# CANX (Calnexin) in Felis catus

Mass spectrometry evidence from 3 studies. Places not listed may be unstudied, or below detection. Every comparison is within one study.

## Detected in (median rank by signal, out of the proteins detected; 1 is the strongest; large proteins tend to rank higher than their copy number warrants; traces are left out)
* oocytes — #95 of 3200 (1 study)
* renal medulla — #380 of 2400 (1 study)
* renal cortex — #400 of 2600 (1 study)
* brain — #850 of 1300 (1 study)